Mix23, Protein MIX23, Mus musculus (entries 1 to 156 of 312)

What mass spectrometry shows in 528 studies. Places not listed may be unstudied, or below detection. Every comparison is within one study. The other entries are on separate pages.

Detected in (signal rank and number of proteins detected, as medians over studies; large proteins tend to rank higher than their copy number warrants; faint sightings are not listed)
pancreatic cancer organoids [#380 of 5100 (1 study)]
orthotopic ovarian tumor [#170 of 930 (1 study)]
hepatocytes [#540 of 6600 (3 studies, 430 to 3300)]
γδT17 cells [#620 of 6100 (1 study)]
mIMCD-3 cells [#800 of 5100 (2 studies, 300 to 1300)]
CGR8 cells [#880 of 6000 (1 study)]
pluripotent stem cells [#970 of 7000 (1 study)]
renal proximal tubule cells [#530 of 2000 (1 study)]
splenic red pulp macrophages [#1000 of 6400 (1 study)]
Renca cells [#410 of 920 (1 study)]
colon epithelium (Mus musculus with Citrobacter rodentium) [#1100 of 6300 (1 study)]
large intestine [#1200 of 7300 (1 study)]
quadriceps muscle [#930 of 4200 (2 studies, 400 to 1500)]
primary hepatocytes [#1000 of 4900 (2 studies, 550 to 1500)]
small cell lung cancer cells [#1200 of 5700 (1 study)]
BV-2 cells [#1200 of 6000 (3 studies, 1100 to 2200)]
embryo [#1200 of 5700 (1 study)]
oocytes and preimplantation embryos [#840 of 2600 (1 study)]
heart [#1000 of 3700 (32 studies, middle half 740 to 1500)]
right ventricle [#1200 of 4900 (3 studies, 930 to 1200)]
heart left ventricle [#1100 of 4200 (3 studies, 810 to 1500)]
kidney medullary cells [#1100 of 4200 (1 study)]
left ventricle [#1200 of 4800 (5 studies, 500 to 1400)]
pancreatic cancer cells [#1500 of 7100 (1 study)]
head [#1400 of 5800 (1 study)]
skeletal muscle fibers [#790 of 1800 (1 study)]
muscle-tendon junction [#1100 of 3400 (1 study)]
heart infarct border zone [#1000 of 2900 (1 study)]
primary myoblasts [#1400 of 5000 (2 studies, 1200 to 1500)]
liver [#1300 of 4800 (79 studies, middle half 1000 to 1900)]
soleus muscle [#1300 of 4500 (6 studies, 350 to 2100)]
peritoneal macrophages [#1600 of 6800 (1 study)]
intestinal epithelial cells [#1700 of 7300 (1 study)]
embryonic stem cells [#1400 of 4900 (26 studies, middle half 1100 to 1600)]
brown adipose tissue [#1400 of 4700 (7 studies, 860 to 2600)]
small intestine [#1600 of 6000 (2 studies, 1500 to 1700)]
GT1-7 cells [#1300 of 3700 (1 study)]
cultured microglia [#1800 of 7000 (1 study)]
gastruloids [#1500 of 5000 (1 study)]
sperm [#1400 of 4200 (3 studies, 900 to 2200)]
cardiomyocytes [#1600 of 5500 (3 studies, 920 to 2100)]
retinal progenitor cells [#1500 of 4700 (1 study)]
T cells [#1700 of 6100 (3 studies, 1200 to 3600)]
right atrium [#1700 of 5500 (1 study)]
lymph node T cells [#1900 of 7000 (1 study)]
hematopoietic progenitor cells [#1900 of 6600 (1 study)]
colon epithelial cells [#1600 of 4700 (5 studies, 1300 to 3000)]
LM3 cells [#1800 of 5800 (1 study)]
embryonic fibroblasts [#1900 of 6400 (19 studies, middle half 1500 to 2600)]
blood progenitor cells [#2200 of 8300 (1 study)]
reprogrammed hepatocytes [#1500 of 3800 (1 study)]
neural stem cells [#1500 of 4000 (3 studies, 1500 to 2200)]
BMA3.1A7 cells [#1800 of 5500 (1 study)]
pancreas [#2100 of 7400 (2 studies, 1800 to 2400)]
osteoclasts [#1400 of 3400 (1 study)]
RAW264.7 cells (Mus musculus with Streptococcus suis) [#1300 of 2800 (1 study)]
CD8+ T cells [#2000 of 6500 (14 studies, middle half 1300 to 3200)]
adipose tissue [#2000 of 6500 (1 study)]
cardiac outflow tract [#2000 of 6200 (1 study)]
blastocyst [#1700 of 4300 (4 studies, 880 to 2300)]
C2C12 myotubes [#1500 of 3700 (4 studies, 1100 to 1800)]
E0771 cells [#2000 of 6000 (1 study)]
immortalized bone marrow-derived macrophages [#1700 of 4400 (5 studies, 1300 to 2200)]
mammary tumor cells [#1400 of 2800 (2 studies, 1100 to 1600)]
intestine [#2000 of 6000 (4 studies, 1300 to 2700)]
embryonic cerebral cortex [#2000 of 6200 (2 studies, 2000 to 2100)]
reticulocytes [#1300 of 2500 (1 study)]
Hoxb8 progenitor cells [#1800 of 4800 (1 study)]
iKras PDAC cells [#1900 of 5100 (1 study)]
MutuDC cells [#2100 of 6400 (1 study)]
Ba/F3 cells [#1900 of 4900 (3 studies, 1800 to 2000)]
pancreatic epithelial cells [#1900 of 5400 (1 study)]
gonadal adipose tissue [#2100 of 6400 (1 study)]
femur [#2100 of 6200 (1 study)]
intestinal organoids [#1800 of 4600 (3 studies, 1200 to 1900)]
kidney cortex [#1100 of 1700 (1 study)]
TtT/GF cells [#1200 of 2000 (1 study)]
spinal cord stem cell cultures [#1900 of 4900 (1 study)]
liver-recruited macrophages [#1800 of 4600 (1 study)]
RAW264.7 cells [#2000 of 5100 (4 studies, 670 to 2300)]
IMG microglial cells [#2400 of 7700 (2 studies, 1700 to 3200)]
RIL-175 cells [#1200 of 1900 (1 study)]
gastrocnemius muscle [#1800 of 4100 (3 studies, 740 to 2200)]
stomach [#2400 of 7700 (3 studies, 1500 to 3100)]
kidney [#2000 of 5100 (22 studies, middle half 1300 to 2300)]
preCFU-E bone marrow progenitors [#1900 of 4400 (1 study)]
muscle satellite cells [#1500 of 2700 (1 study)]
kidney tubules [#2200 of 6100 (2 studies)]
3T3-L1 adipocytes [#1500 of 3000 (1 study)]
rectus femoris muscle [#1500 of 2700 (1 study)]
Th17 cells [#1900 of 4600 (2 studies, 1200 to 2700)]
neuroblastoma tumor [#2600 of 8200 (2 studies, 1600 to 3600)]
cytotoxic T cells [#2300 of 6600 (5 studies, 1800 to 2700)]
Neuro-2a cells [#1700 of 3500 (3 studies, 1000 to 1800)]
skeletal muscle [#1800 of 3800 (9 studies, middle half 1300 to 2100)]
fibroblasts [#2300 of 6400 (2 studies, 2100 to 2500)]
Y1 cells [#1700 of 3400 (1 study)]
ovary [#2400 of 6900 (2 studies, 1700 to 3200)]
colon [#2300 of 6100 (6 studies, 1600 to 2800)]
muscle [#1700 of 3500 (2 studies, 1500 to 2000)]
spermatocytes [#2500 of 7000 (1 study)]
colon (Mus musculus with Citrobacter rodentium) [#2100 of 4700 (1 study)]
Purkinje cells [#1500 of 2600 (1 study)]
LLC cells [#2200 of 5500 (1 study)]
pelvis [#2400 of 6100 (1 study)]
subcutaneous white adipose tissue [#2600 of 7100 (2 studies, 2200 to 3000)]
jejunum [#2300 of 5400 (3 studies, 1700 to 2400)]
visceral adipose tissue [#2500 of 6300 (2 studies, 2200 to 2700)]
somites [#2700 of 7500 (1 study)]
intestinal crypts [#2000 of 4100 (1 study)]
spinal cord neural stem cells [#2300 of 5400 (1 study)]
submandibular gland [#1900 of 3900 (1 study)]
AML12 cells [#2000 of 4100 (3 studies, 1400 to 2900)]
microglia [#2500 of 6100 (6 studies, 1900 to 2800)]
small intestine epithelium [#2100 of 4200 (2 studies, 1600 to 2500)]
pericytes [#2200 of 5000 (1 study)]
Pfa1 embryonic fibroblasts [#1700 of 2800 (1 study)]
spleen [#2800 of 7500 (9 studies, middle half 2300 to 4100)]
forearm bone [#2600 of 6400 (1 study)]
sublingual gland [#2000 of 3900 (1 study)]
posterior presomitic mesoderm [#2800 of 7400 (1 study)]
NIH-3T3 cells [#2200 of 4600 (6 studies, 350 to 2600)]
pancreatic islets [#2800 of 7200 (4 studies, 2000 to 5800)]
glomerulus [#2400 of 5100 (4 studies, 1300 to 2900)]
subcutaneous adipose tissue [#2600 of 6200 (2 studies, 2500 to 2600)]
spermatogonia [#2500 of 5900 (2 studies, 2300 to 2800)]
granulosa cells [#1900 of 3200 (1 study)]
cerebellum [#2700 of 6600 (5 studies, 1200 to 3600)]
retina [#2800 of 6900 (2 studies, 2700 to 2800)]
preMegE bone marrow progenitors [#2200 of 4200 (1 study)]
blood myeloid cells [#2600 of 6000 (1 study)]
neocortex [#2400 of 5100 (1 study)]
lens [#1900 of 3200 (1 study)]
peritoneal exudate cells [#2300 of 4700 (1 study)]
anterior presomitic mesoderm [#2900 of 7500 (1 study)]
cancer-associated fibroblasts [#2500 of 5500 (1 study)]
round spermatids [#2700 of 6100 (2 studies, 2200 to 3200)]
tendon [#2100 of 3600 (1 study)]
epididymal white adipose tissue [#2700 of 6100 (2 studies)]
left atrium [#2500 of 5300 (2 studies, 1600 to 3400)]
J774A.1 cells [#2600 of 5900 (1 study)]
cecum [#2200 of 4200 (1 study)]
diaphragm [#2700 of 6100 (1 study)]
brain endothelial cells [#2600 of 5500 (3 studies, 2100 to 2700)]
activated splenocytes [#2500 of 5000 (1 study)]
Hepa 1-6 cells [#3100 of 7800 (1 study)]
testis [#3000 of 7200 (5 studies, 2400 to 4000)]
pre-B cells [#2000 of 3100 (1 study)]
bone marrow pro/pre-B cells [#2300 of 4200 (1 study)]
lung fibroblasts [#3000 of 7100 (1 study)]
cortical cultures (Mus musculus with Human alphaherpesvirus 1) [#2300 of 4100 (1 study)]
cortical cultures [#2400 of 4200 (1 study)]
NCU10K cells [#2200 of 3600 (1 study)]
embryo head [#3100 of 7400 (1 study)]
CD4+ T cells [#3100 of 7100 (7 studies, 1200 to 4600)]
striatum [#2900 of 6100 (6 studies, 1300 to 5200)]